Title: SPBC1709.19c (NifU-like protein C1709.19c), Schizosaccharomyces pombe

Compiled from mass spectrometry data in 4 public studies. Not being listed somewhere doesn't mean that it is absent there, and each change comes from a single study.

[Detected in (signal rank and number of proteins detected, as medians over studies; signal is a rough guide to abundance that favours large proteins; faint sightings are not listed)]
cultured cells: #1200 of 2400 (3 studies, 1200 to 1600)

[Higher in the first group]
Schizosaccharomyces pombe whole-cell lysates | phosphate-free medium for 12 h vs before starvation | 1.4×
Schizosaccharomyces pombe whole-cell lysates | phosphate-free medium for 24 h vs before starvation | 1.5×

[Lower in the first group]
fission yeast p41-nmt1:slp1 cells grown in EMM | thiamine (6 h, slp1 repression) vs 0 h | 1.7× (n=4)